# Proteins of non-lesional human skin from patients with recurrent or metastatic cutaneous squamous cell carcinoma (1 to 225 of 2708)

Healthy-looking skin was removed at least 5 cm from the lesion in patients operated on for recurrent or metastatic cutaneous squamous cell carcinoma, and serves as control tissue. Proteins were extracted with RIPA detergent buffer and quantified by label-free mass spectrometry.

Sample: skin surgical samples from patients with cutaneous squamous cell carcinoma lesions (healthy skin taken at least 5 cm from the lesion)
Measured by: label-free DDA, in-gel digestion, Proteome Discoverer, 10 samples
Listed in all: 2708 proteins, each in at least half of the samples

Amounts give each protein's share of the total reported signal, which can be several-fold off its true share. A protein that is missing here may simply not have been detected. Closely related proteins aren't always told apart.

ALB, Albumin [P02768]; 35%
KRT1, Keratin, type II cytoskeletal 1 [P04264]; 3.9%
KRT10, Keratin, type I cytoskeletal 10 [A0A1B0GVI3]; 2.9%
KRT5, Keratin, type II cytoskeletal 5 [P13647]; 2.1%
HBB, Hemoglobin subunit beta [P68871]; 2%
VIM, Vimentin [P08670]; 1.6%
COL6A3, Collagen alpha-3(VI) chain [P12111]; 1.5%
TF, Serotransferrin [P02787]; 1.4%
HBA1, Hemoglobin subunit alpha [P69905]; 1.4%
IGHG1, Immunoglobulin heavy constant gamma 1 [P01857]; 0.9%
RPS8, Small ribosomal subunit protein eS8 [P62241]; 0.85%
ANXA2, Annexin A2 [P07355]; 0.8%
H4C1, Histone H4 [P62805]; 0.77%
C3, Complement C3 [P01024]; 0.63%
PCOLCE, Procollagen C-endopeptidase enhancer 1 [Q15113]; 0.62%
IGKC, Immunoglobulin kappa constant [P01834]; 0.58%
APCS, Serum amyloid P-component [P02743]; 0.55%
KRT14, Keratin, type I cytoskeletal 14 [P02533]; 0.54%
GAPDH, Glyceraldehyde-3-phosphate dehydrogenase [P04406]; 0.5%
COL6A1, Collagen alpha-1(VI) chain [A0A087X0S5]; 0.48%
AHNAK, Neuroblast differentiation-associated protein AHNAK [Q09666]; 0.48%
H3-3A, Histone H3.3 [P84243]; 0.46%
FASN, Fatty acid synthase [P49327]; 0.45%
A2M, Alpha-2-macroglobulin [P01023]; 0.45%
LUM, Lumican [P51884]; 0.44%
DNASE1L2, Deoxyribonuclease-1-like 2 [Q92874]; 0.42%
ENO1, Alpha-enolase [P06733]; 0.42%
DCN, Decorin [P07585]; 0.4%
EEF1A1, Elongation factor 1-alpha [A0A087WVQ9]; 0.39%
LGALS7, Galectin-7 [P47929]; 0.34%
HP, Haptoglobin [P00738]; 0.34%
COL6A2, Collagen alpha-2(VI) chain [P12110]; 0.33%
MPO, Myeloperoxidase [P05164]; 0.33%
PLEC, Plectin [Q15149]; 0.32%
DSP, Desmoplakin [P15924]; 0.29%
KRT2, Keratin, type II cytoskeletal 2 epidermal [P35908]; 0.28%
LDHA, L-lactate dehydrogenase A chain [P00338]; 0.27%
FGB, Fibrinogen beta chain [P02675]; 0.27%
MYH9, Myosin-9 [P35579]; 0.26%
APOA1, Apolipoprotein A-I [P02647]; 0.25%
ANPEP, Aminopeptidase N [P15144]; 0.23%
IGHA1, Immunoglobulin heavy constant alpha 1 [P01876]; 0.23%
APOB, Apolipoprotein B-100 [P04114]; 0.23%
FGG, Fibrinogen gamma chain [P02679]; 0.22%
HSPB1, Heat shock protein beta-1 [P04792]; 0.21%
HPX, Hemopexin [P02790]; 0.21%
TPI1, Triosephosphate isomerase [P60174]; 0.21%
EIF3L, Eukaryotic translation initiation factor 3 subunit L [Q9Y262]; 0.2%
COL14A1, Collagen alpha-1(XIV) chain [Q05707]; 0.2%
SFN, 14-3-3 protein sigma [P31947]; 0.18%
GSN, Gelsolin [P06396]; 0.18%
FGA, Fibrinogen alpha chain [P02671]; 0.18%
YWHAZ, 14-3-3 protein zeta/delta [P63104]; 0.18%
PGK1, Phosphoglycerate kinase 1 [P00558]; 0.18%
TPSB2, Tryptase beta-2 [A0A087WUI4]; 0.18%
PPIA, Peptidyl-prolyl cis-trans isomerase A [P62937]; 0.17%
ALDOA, Fructose-bisphosphate aldolase A [P04075]; 0.17%
ATP5F1B, ATP synthase F(1) complex subunit beta, mitochondrial [P06576]; 0.16%
ANXA1, Annexin A1 [P04083]; 0.15%
AHNAK2, Protein AHNAK2 [Q8IVF2]; 0.15%
ANXA5, Annexin A5 [P08758]; 0.15%
PRELP, Prolargin [P51888]; 0.14%
FLNB, Filamin-B [O75369]; 0.14%
CPA3, Mast cell carboxypeptidase A [P15088]; 0.14%
HSP90B1, Endoplasmin [A0A7P0TAE1]; 0.14%
COL12A1, Collagen alpha-1(XII) chain [Q99715]; 0.13%
CA1, Carbonic anhydrase 1 [P00915]; 0.13%
PPIB, Peptidyl-prolyl cis-trans isomerase B [A0A7P0Z497]; 0.13%
JUP, Junction plakoglobin [P14923]; 0.13%
IGLC2, Immunoglobulin lambda constant 2 [P0DOY2]; 0.13%
SERPINA3, Alpha-1-antichymotrypsin [P01011]; 0.13%
PRDX2, Peroxiredoxin-2 [P32119]; 0.13%
P4HB, Protein disulfide-isomerase [A0A7P0TA35]; 0.13%
ATP5F1A, ATP synthase F(1) complex subunit alpha, mitochondrial [P25705]; 0.13%
CLTC, Clathrin heavy chain [A0A087WVQ6]; 0.12%
EEF2, Elongation factor 2 [P13639]; 0.12%
TKT, Transketolase [P29401]; 0.12%
HSPA5, Endoplasmic reticulum chaperone BiP [P11021]; 0.12%
PKM, Pyruvate kinase PKM [P14618]; 0.12%
WDR1, WD repeat-containing protein 1 [O75083]; 0.12%
PRDX1, Peroxiredoxin-1 [Q06830]; 0.11%
IQGAP1, Ras GTPase-activating-like protein IQGAP1 [P46940]; 0.11%
KRT15, Keratin, type I cytoskeletal 15 [P19012]; 0.11%
VCL, Vinculin [P18206]; 0.11%
MYH11, Myosin-11 [P35749]; 0.11%
KRT17, Keratin, type I cytoskeletal 17 [Q04695]; 0.11%
KRT79, Keratin, type II cytoskeletal 79 [Q5XKE5]; 0.11%
COL1A1, Collagen alpha-1(I) chain [P02452]; 0.11%
VCP, Transitional endoplasmic reticulum ATPase [P55072]; 0.1%
OGN, Mimecan [P20774]; 0.1%
MDH2, Malate dehydrogenase, mitochondrial [P40926]; 0.1%
ACTN4, Alpha-actinin-4 [O43707]; 0.1%
FABP5, Fatty acid-binding protein 5 [Q01469]; 0.099%
CTSD, Cathepsin D [C9JH19]; 0.096%
SERPINB5, Serpin B5 [P36952]; 0.096%
PRDX6, Peroxiredoxin-6 [P30041]; 0.093%
PFN1, Profilin-1 [P07737]; 0.093%
CMA1, Chymase [P23946]; 0.093%
CFH, Complement factor H [P08603]; 0.091%
RPS27A, Ubiquitin-ribosomal protein eS31 fusion protein [P62979]; 0.09%
COL1A2, Collagen alpha-2(I) chain [A0A087WTA8]; 0.088%
LMNA, Prelamin-A/C [A0A6Q8PFJ0]; 0.088%
HSP90AA1, Heat shock protein HSP 90-alpha [P07900]; 0.087%
GC, Gc-globulin [D6RF35]; 0.087%
HSPA1B, Heat shock 70 kDa protein 1B [A0A0G2JIW1]; 0.087%
CALR, Calreticulin [A0A7P0T861]; 0.086%
SPTBN1, Spectrin beta chain, non-erythrocytic 1 [Q01082]; 0.086%
NNMT, Nicotinamide N-methyltransferase [P40261]; 0.086%
TALDO1, Transaldolase [P37837]; 0.084%
ADH1B, All-trans-retinol dehydrogenase [NAD(+)] ADH1B [P00325]; 0.084%
GPI, Glucose-6-phosphate isomerase [P06744]; 0.084%
TLN1, Talin-1 [Q9Y490]; 0.083%
AIFM1, Apoptosis-inducing factor 1, mitochondrial [O95831]; 0.082%
GSTP1, Glutathione S-transferase P [P09211]; 0.08%
IGHM, Immunoglobulin heavy constant mu [P01871]; 0.077%
CTSG, Cathepsin G [P08311]; 0.077%
UBA1, Ubiquitin-like modifier-activating enzyme 1 [P22314]; 0.077%
HSP90AB1, Heat shock protein HSP 90-beta [P08238]; 0.076%
BGN, Biglycan [P21810]; 0.076%
DYNC1H1, Cytoplasmic dynein 1 heavy chain 1 [Q14204]; 0.075%
FLG, Filaggrin [P20930]; 0.075%
PEBP1, Phosphatidylethanolamine-binding protein 1 [P30086]; 0.075%
CAP1, Adenylyl cyclase-associated protein 1 [Q01518]; 0.075%
CFL1, Cofilin-1 [P23528]; 0.074%
F13A1, Coagulation factor XIII A chain [P00488]; 0.074%
HSPG2, Basement membrane-specific heparan sulfate proteoglycan core protein [P98160]; 0.074%
LGALS1, Galectin-1 [P09382]; 0.073%
YWHAE, 14-3-3 protein epsilon [P62258]; 0.072%
FN1, Fibronectin [P02751]; 0.072%
NCL, Nucleolin [P19338]; 0.071%
RNH1, Ribonuclease inhibitor [P13489]; 0.07%
ALDH9A1, 4-trimethylaminobutyraldehyde dehydrogenase [P49189]; 0.069%
LMNB2, Lamin-B2 [Q03252]; 0.069%
ATP1A1, Sodium/potassium-transporting ATPase subunit alpha-1 [P05023]; 0.069%
HSPD1, 60 kDa chaperonin [A0A7I2V599]; 0.067%
RPS3, Small ribosomal subunit protein uS3 [P23396]; 0.065%
PGAM1, Phosphoglycerate mutase 1 [P18669]; 0.063%
ALDH2, Aldehyde dehydrogenase, mitochondrial [P05091]; 0.063%
COMP, Cartilage oligomeric matrix protein [P49747]; 0.063%
AOC3, Amine oxidase [copper-containing] 3 [Q16853]; 0.06%
GLUD1, Glutamate dehydrogenase 1, mitochondrial [P00367]; 0.06%
CANX, Calnexin [A0A7P0TAE9]; 0.059%
TAGLN, Transgelin [Q01995]; 0.059%
CAT, Catalase [P04040]; 0.059%
SERPINC1, Antithrombin-III [P01008]; 0.058%
MDH1, Malate dehydrogenase [A0A5K1VW95]; 0.058%
PDIA3, Protein disulfide-isomerase A3 [P30101]; 0.058%
S100A8, Protein S100-A8 [P05109]; 0.058%
ACSL1, Long-chain-fatty-acid--CoA ligase 1 [P33121]; 0.056%
MSN, Moesin [P26038]; 0.055%
SERPINA1, Alpha-1-antitrypsin [P01009]; 0.054%
DPYSL2, Dihydropyrimidinase-related protein 2 [Q16555]; 0.053%
PDCD6IP, Programmed cell death 6-interacting protein [Q8WUM4]; 0.052%
ATP5F1C, ATP synthase F(1) complex subunit gamma, mitochondrial [P36542]; 0.052%
B4E1Z4, C3/C5 convertase; 0.051%
CASP14, Caspase-14 [P31944]; 0.05%
TGFBI, Transforming growth factor-beta-induced protein ig-h3 [Q15582]; 0.05%
CLIC1, Chloride intracellular channel protein 1 [O00299]; 0.05%
PRKDC, DNA-dependent protein kinase catalytic subunit [P78527]; 0.05%
AP2M1, AP-2 complex subunit mu [Q96CW1]; 0.048%
LCP1, Plastin-2 [P13796]; 0.048%
ACO1, Cytoplasmic aconitate hydratase [P21399]; 0.048%
GANAB, Neutral alpha-glucosidase AB [Q14697]; 0.047%
HSPA9, 75 kDa glucose-regulated protein [A0A7I2V2G2]; 0.047%
PHB2, Prohibitin-2 [Q99623]; 0.047%
MPZ, Myelin peripheral protein [A0A5F9ZI26]; 0.046%
PLS3, Plastin-3 [P13797]; 0.046%
FSCN1, Fascin [Q16658]; 0.046%
PPL, Periplakin [K7EKI8]; 0.046%
CYB5R3, NADH-cytochrome b5 reductase 3 [P00387]; 0.045%
DES, Desmin [P17661]; 0.044%
KRT16, Keratin, type I cytoskeletal 16 [P08779]; 0.044%
SFPQ, Splicing factor, proline- and glutamine-rich [P23246]; 0.044%
LGALS3, Galectin-3 [P17931]; 0.044%
PKP1, Plakophilin-1 [Q13835]; 0.044%
HBD, Hemoglobin subunit delta [P02042]; 0.044%
PGD, 6-phosphogluconate dehydrogenase, decarboxylating [P52209]; 0.044%
ANXA4, Annexin A4 [P09525]; 0.043%
HMGCS1, Hydroxymethylglutaryl-CoA synthase, cytoplasmic [Q01581]; 0.043%
LDHB, L-lactate dehydrogenase [A0A5F9ZHM4]; 0.043%
CAVIN3, Caveolae-associated protein 3 [E9PIE3]; 0.043%
ARHGDIA, Rho GDP-dissociation inhibitor 1 [P52565]; 0.042%
FTL, Ferritin light chain [P02792]; 0.042%
IDH2, Isocitrate dehydrogenase [NADP], mitochondrial [P48735]; 0.041%
IDH1, Isocitrate dehydrogenase [NADP] cytoplasmic [O75874]; 0.041%
H2BC18, Histone H2B type 2-F [Q5QNW6]; 0.041%
ACADVL, Very long-chain specific acyl-CoA dehydrogenase, mitochondrial [P49748]; 0.041%
STIP1, Stress-induced-phosphoprotein 1 [P31948]; 0.041%
ANXA6, Annexin A6 [P08133]; 0.041%
GDI2, Rab GDP dissociation inhibitor beta [P50395]; 0.041%
PLG, Plasminogen [P00747]; 0.041%
XRCC6, X-ray repair cross-complementing protein 6 [P12956]; 0.04%
CNOT1, CCR4-NOT transcription complex subunit 1 [A5YKK6]; 0.04%
IGLL5, Immunoglobulin lambda-like polypeptide 5 [A0A0B4J231]; 0.04%
SERPING1, Plasma protease C1 inhibitor [A0A7I2V2D2]; 0.039%
AEBP1, Adipocyte enhancer-binding protein 1 [Q8IUX7]; 0.039%
YWHAB, 14-3-3 protein beta/alpha [P31946]; 0.039%
FLNC, Filamin-C [Q14315]; 0.039%
AHCY, Adenosylhomocysteinase [P23526]; 0.038%
SELENBP1, Methanethiol oxidase [Q13228]; 0.038%
PSMA1, Proteasome subunit alpha type-1 [P25786]; 0.038%
LYZ, Lysozyme C [P61626]; 0.038%
SERPINF1, Pigment epithelium-derived factor [P36955]; 0.037%
RAN, GTP-binding nuclear protein Ran [B5MDF5]; 0.037%
RPSA, Small ribosomal subunit protein uS2 [P08865]; 0.037%
CS, Citrate synthase, mitochondrial [O75390]; 0.037%
TAGLN2, Transgelin-2 [P37802]; 0.037%
TRIM29, Tripartite motif-containing protein 29 [Q14134]; 0.037%
PHGDH, D-3-phosphoglycerate dehydrogenase [O43175]; 0.037%
CSTA, Cystatin-A [P01040]; 0.037%
RPL4, Large ribosomal subunit protein uL4 [P36578]; 0.036%
ACO2, Aconitate hydratase, mitochondrial [A0A7I2V3F1]; 0.036%
XRCC5, X-ray repair cross-complementing protein 5 [P13010]; 0.036%
SMARCD2, SWI/SNF-related matrix-associated actin-dependent regulator of chromatin subfamily D member 2 [Q92925]; 0.036%
AZGP1, Zinc-alpha-2-glycoprotein [P25311]; 0.036%
MYL6, Myosin light polypeptide 6 [G8JLA2]; 0.036%
RPS16, 40S ribosomal protein S16 [M0R210]; 0.036%
APMAP, Adipocyte plasma membrane-associated protein [Q9HDC9]; 0.036%
DSG1, Desmoglein-1 [Q02413]; 0.036%
CLU, Clusterin [P10909]; 0.035%
APOD, Apolipoprotein D [C9JF17]; 0.035%
RACK1, Small ribosomal subunit protein RACK1 [P63244]; 0.035%
RPS9, Small ribosomal subunit protein uS4 [P46781]; 0.035%
VTN, Vitronectin [P04004]; 0.035%
PHB1, Prohibitin 1 [P35232]; 0.034%

Plasma proteins are very prominent here. Besides albumin and hemoglobin, the list includes transferrin, haptoglobin, hemopexin, fibrinogen beta and gamma chains, apolipoproteins A-I and B-100, and IgG and IgA. Epidermal keratins, the cornification nuclease DNASE1L2 and dermal collagen VI, XIV, lumican and decorin mark the tissue as skin.